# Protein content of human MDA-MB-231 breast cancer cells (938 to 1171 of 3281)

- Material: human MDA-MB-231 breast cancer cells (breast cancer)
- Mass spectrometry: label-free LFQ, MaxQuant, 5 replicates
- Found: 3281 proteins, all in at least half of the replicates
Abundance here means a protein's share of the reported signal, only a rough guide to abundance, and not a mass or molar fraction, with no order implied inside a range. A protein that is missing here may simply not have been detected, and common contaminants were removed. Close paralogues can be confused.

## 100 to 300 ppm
symbol	protein name
ACO2	Aconitate hydratase, mitochondrial
ACP1	Low molecular weight phosphotyrosine protein phosphatase
ACSL3	Fatty acid CoA ligase Acsl3
ACTL6A	Actin-like protein 6A
ADK	Adenosine kinase
AIP	AH receptor-interacting protein
AKR1A1	Aldo-keto reductase family 1 member A1
AKR7A2	Aflatoxin B1 aldehyde reductase member 2
ALCAM	CD166 antigen
API5	Apoptosis inhibitor 5
ARF6	ADP-ribosylation factor 6
ARHGAP1	Rho GTPase-activating protein 1
ARL3	ADP-ribosylation factor-like protein 3
ARL6IP5	PRA1 family protein 3
ARPC5L	Actin-related protein 2/3 complex subunit 5-like protein
ASPH	Aspartyl/asparaginyl beta-hydroxylase
ATAD3A	ATPase family AAA domain-containing protein 3A
ATP1B3	Sodium/potassium-transporting ATPase subunit beta-3
ATP5MG	ATP synthase F(0) complex subunit g, mitochondrial
B3KUE6	cDNA FLJ39696 fis, clone SMINT2011033, highly similar to Sorting and assembly machinery component 50 homolog
BAX	Apoptosis regulator BAX
BLMH	Bleomycin hydrolase
BPNT1	3'(2'),5'-bisphosphate nucleotidase 1
BRIX1	Ribosome biogenesis protein BRX1 homolog
BUB3	Mitotic checkpoint protein BUB3
CAD	Multifunctional protein CAD
CAMK2D	Calcium/calmodulin-dependent protein kinase type II subunit delta
CARS1	Cysteine--tRNA ligase, cytoplasmic
CCDC124	Coiled-coil domain-containing protein 124
CD2AP	CD2-associated protein
CDA	Cytidine deaminase
CDK11B/CDK11A	Cyclin-dependent kinase 11B
CELF1	CUGBP Elav-like family member 1
CERS2	Ceramide synthase 2
CHCHD2/CHCHD2P9	Coiled-coil-helix-coiled-coil-helix domain-containing protein 2
CHD4	Chromodomain-helicase-DNA-binding protein 4
CHTOP	Chromatin target of PRMT1 protein
CISD1	CDGSH iron-sulfur domain-containing protein 1
CKAP5	Cytoskeleton-associated protein 5
CLTB	Clathrin light chain B
CMPK1	UMP-CMP kinase
COPE	Coatomer subunit epsilon
CPPED1	Serine/threonine-protein phosphatase CPPED1
CPSF6	Cleavage and polyadenylation specificity factor subunit 6
CPT1A	Carnitine O-palmitoyltransferase 1, liver isoform
CSDE1	Cold shock domain-containing protein E1
CTBP1	C-terminal-binding protein 1
CTPS1	CTP synthase 1
CTSA	Lysosomal protective protein
CYRIB	CYFIP-related Rac1 interactor B
CYTB	Cytochrome b
DAZAP1	DAZ-associated protein 1
DCTN1	Dynactin subunit 1
DDT/DDTL	D-dopachrome decarboxylase
DDX39A	ATP-dependent RNA helicase DDX39A
DDX46	Probable ATP-dependent RNA helicase DDX46
DENR	Density-regulated protein
DIAPH1	Protein diaphanous homolog 1
DLAT	Dihydrolipoyllysine-residue acetyltransferase component of pyruvate dehydrogenase complex, mitochondrial
DNAJA2	DnaJ homolog subfamily A member 2
DNAJB6	DnaJ homolog subfamily B member 6
DNAJC8	DnaJ homolog subfamily C member 8
EBP	3-beta-hydroxysteroid-Delta(8),Delta(7)-isomerase
ECI2	Enoyl-CoA delta isomerase 2
EEF1E1	Eukaryotic translation elongation factor 1 epsilon-1
EHD4	EH domain-containing protein 4
EIF3J	Eukaryotic translation initiation factor 3 subunit J
EIF4E	Eukaryotic translation initiation factor 4E
ELOVL1	Very long chain fatty acid elongase 1
EPHA2	Ephrin type-A receptor 2
EPHX1	Epoxide hydrolase 1
ESD	S-formylglutathione hydrolase
ETFB	Electron transfer flavoprotein subunit beta
FAM114A1	Protein NOXP20
G3BP2	Ras GTPase-activating protein-binding protein 2
GALE	UDP-glucose 4-epimerase
GAR1	H/ACA ribonucleoprotein complex subunit 1
GFUS	GDP-L-fucose synthase
GGCT	Gamma-glutamylcyclotransferase
GLS	Glutaminase kidney isoform, mitochondrial
GORASP2	Golgi reassembly-stacking protein 2
GPX1	Glutathione peroxidase 1
GRHPR	Glyoxylate reductase/hydroxypyruvate reductase
GRPEL1	GrpE protein homolog 1, mitochondrial
GSPT1	Eukaryotic peptide chain release factor GTP-binding subunit ERF3A
GSR	Glutathione reductase, mitochondrial
GSTK1	Glutathione S-transferase kappa 1
HADH	Hydroxyacyl-coenzyme A dehydrogenase, mitochondrial
HADHB	Trifunctional enzyme subunit beta, mitochondrial
HIBADH	3-hydroxyisobutyrate dehydrogenase, mitochondrial
HLA-C	HLA class I histocompatibility antigen, C alpha chain
HMGN1	High-mobility group nucleosome binding domain 1
HP1BP3	Heterochromatin protein 1-binding protein 3
HSD17B12	Very-long-chain 3-oxoacyl-CoA reductase
HUWE1	E3 ubiquitin-protein ligase HUWE1
IDH1	Isocitrate dehydrogenase [NADP] cytoplasmic
IDH3A	Isocitrate dehydrogenase [NAD] subunit alpha, mitochondrial
IFIT3	Interferon-induced protein with tetratricopeptide repeats 3
ITGA2	Integrin alpha-2
ITGB4	Integrin beta-4
KARS1	Lysine--tRNA ligase
KLC1	Kinesin light chain 1
KPNA6/KPNA5	Importin subunit alpha-7
KRAS	GTPase KRas
LAMP1	Lysosome-associated membrane glycoprotein 1
LBR	Delta(14)-sterol reductase LBR
LGALS3BP	Galectin-3-binding protein
LSM2	U6 snRNA-associated Sm-like protein LSm2
LSM3	U6 snRNA-associated Sm-like protein LSm3
LSM4	U6 snRNA-associated Sm-like protein LSm4
LSM6	U6 snRNA-associated Sm-like protein LSm6
LYPLA2	Acyl-protein thioesterase 2
MACF1	Microtubule-actin cross-linking factor 1, isoforms 1/2/3/4/5
MAGED2	Melanoma-associated antigen D2
MAP1B	Microtubule-associated protein 1B
MAPK1	Mitogen-activated protein kinase 1
MMP24OS	Protein MMP24OS
MYL9	Myosin regulatory light polypeptide 9
NCEH1	Neutral cholesterol ester hydrolase 1
NDUFAB1	Acyl carrier protein, mitochondrial
NHERF1	Na(+)/H(+) exchange regulatory cofactor NHE-RF1
NHERF2	Na(+)/H(+) exchange regulatory cofactor NHE-RF2
NHLRC2	NHL repeat-containing protein 2
NIT2	Omega-amidase NIT2
NNT	NAD(P) transhydrogenase, mitochondrial
NOP56	Nucleolar protein 56
NSFL1C	NSFL1 cofactor p47
NUMA1	Nuclear mitotic apparatus protein 1
NUP93	Nuclear pore complex protein Nup93
NUTF2	Nuclear transport factor 2
OSBPL3	Oxysterol-binding protein-related protein 3
OXSR1	Serine/threonine-protein kinase OSR1
P3H1	Prolyl 3-hydroxylase 1
PCYOX1	Prenylcysteine oxidase 1
PEA15	Astrocytic phosphoprotein PEA-15
PFAS	Phosphoribosylformylglycinamidine synthase
PFDN6	Prefoldin subunit 6
PGM2	Phosphopentomutase
PGRMC1	Membrane-associated progesterone receptor component 1
PHF5A	PHD finger-like domain-containing protein 5A
PICALM	Phosphatidylinositol-binding clathrin assembly protein
PIN4	Peptidyl-prolyl cis-trans isomerase NIMA-interacting 4
PITPNB	Phosphatidylinositol transfer protein beta isoform
PLOD1	Procollagen-lysine,2-oxoglutarate 5-dioxygenase 1
PNP	Purine nucleoside phosphorylase
PPA2	Inorganic pyrophosphatase 2, mitochondrial
PPIH	Peptidyl-prolyl cis-trans isomerase H
PPM1G	Protein phosphatase 1G
PPP2R5D	Serine/threonine-protein phosphatase 2A 56 kDa regulatory subunit delta isoform
PRPS1	Ribose-phosphate pyrophosphokinase 1
PSAT1	Phosphoserine aminotransferase
PSMB8	Proteasome subunit beta type-8
PSMD10	26S proteasome non-ATPase regulatory subunit 10
PSMD12	26S proteasome non-ATPase regulatory subunit 12
PSMD14	26S proteasome non-ATPase regulatory subunit 14
PSMD7	26S proteasome non-ATPase regulatory subunit 7
PSMD9	26S proteasome non-ATPase regulatory subunit 9
PSME3	Proteasome activator complex subunit 3
PSPC1	Paraspeckle component 1
PUF60	Poly(U)-binding-splicing factor PUF60
PYCR1	Pyrroline-5-carboxylate reductase 1, mitochondrial
RALA	Ras-related protein Ral-A
RAP1B/RAP1BL	Ras-related protein Rap-1b
RBM25	RNA-binding protein 25
RCC2	Protein RCC2
RDX	Radixin
RER1	Protein RER1
REXO2	Oligoribonuclease, mitochondrial
RHEB	GTP-binding protein Rheb
RNPEP	Aminopeptidase B
RPA3	Replication protein A 14 kDa subunit
RPS15	Small ribosomal subunit protein uS19
RRAS	Ras-related protein R-Ras
SAR1A	Small COPII coat GTPase SAR1A
SCRN1	Secernin-1
SDHB	Succinate dehydrogenase [ubiquinone] iron-sulfur subunit, mitochondrial
SEC23IP	SEC23-interacting protein
SEC61A1	Protein transport protein Sec61 subunit alpha isoform 1
SEC62	Translocation protein SEC62
SF3A3	Splicing factor 3A subunit 3
SF3B1	Splicing factor 3B subunit 1
SF3B6	Splicing factor 3B subunit 6
SFXN3	Sideroflexin-3
SH3KBP1	SH3 domain-containing kinase-binding protein 1
SLC1A5	Neutral amino acid transporter B(0)
SLC25A11	Mitochondrial 2-oxoglutarate/malate carrier protein
SMC1A	Structural maintenance of chromosomes protein 1A
SMC4	Structural maintenance of chromosomes protein 4
SMU1	WD40 repeat-containing protein SMU1
SNX12	Sorting nexin-12
SRP68	Signal recognition particle subunit SRP68
SRRM2	Serine/arginine repetitive matrix protein 2
SRRT	Serrate RNA effector molecule homolog
STAT3	Signal transducer and activator of transcription 3
STOML2	Stomatin-like protein 2, mitochondrial
STT3A	Dolichyl-diphosphooligosaccharide--protein glycosyltransferase subunit STT3A
STT3B	Dolichyl-diphosphooligosaccharide--protein glycosyltransferase subunit STT3B
SUGT1	Protein SGT1 homolog
SUMF2	Inactive C-alpha-formylglycine-generating enzyme 2
SYNGR2	Synaptogyrin-2
SYPL1	Synaptophysin like 1
TAP1	Antigen peptide transporter 1
TBRG4	FAST kinase domain-containing protein 4
TFAM	Transcription factor A, mitochondrial
TFRC	Transferrin receptor protein 1
TIAL1	Nucleolysin TIAR
TIMM13	Mitochondrial import inner membrane translocase subunit Tim13
TIMM44	Mitochondrial import inner membrane translocase subunit TIM44
TK1	Thymidine kinase, cytosolic
TM9SF2	Transmembrane 9 superfamily member 2
TM9SF3	Transmembrane 9 superfamily member 3
TOMM22	Mitochondrial import receptor subunit TOM22 homolog
TOMM40	Mitochondrial import receptor subunit TOM40 homolog
TOP2A	DNA topoisomerase 2-alpha
TPD52	Tumor protein D52
TPP1	Tripeptidyl-peptidase 1
TRAP1	Heat shock protein 75 kDa, mitochondrial
TRIM25	E3 ubiquitin/ISG15 ligase TRIM25
TRMT112	Multifunctional methyltransferase subunit TRM112-like protein
TSN	Translin
TTLL12	Tubulin--tyrosine ligase-like protein 12
TWF2	Twinfilin-2
UBE2C	Ubiquitin-conjugating enzyme E2 C
UBE2Z	Ubiquitin-conjugating enzyme E2 Z
UBL5	Ubiquitin-like protein 5
UBQLN1	Ubiquilin-1
UGP2	UTP--glucose-1-phosphate uridylyltransferase
USO1	General vesicular transport factor p115
USP5	Ubiquitin carboxyl-terminal hydrolase 5
VASP	Vasodilator-stimulated phosphoprotein
VPS28	Vacuolar protein sorting-associated protein 28 homolog
XPO1	Exportin-1
YARS1	Tyrosine--tRNA ligase, cytoplasmic
ZNRD2	Protein ZNRD2